## PEPCK1 (PPi-type phosphoenolpyruvate carboxykinase 1), Entamoeba histolytica

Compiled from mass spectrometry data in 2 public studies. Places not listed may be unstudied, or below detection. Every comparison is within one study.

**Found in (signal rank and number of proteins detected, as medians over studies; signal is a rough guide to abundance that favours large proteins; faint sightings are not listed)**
  cultured cells | rank 110 of 1800 (1 study)
  3D intestinal model (Homo sapiens with Entamoeba histolytica) | rank 370 of 1200 (1 study)

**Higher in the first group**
  Entamoeba histolytica infection vs uninfected — 3D intestinal tissue model of human colon — quantified only in infected (n=3)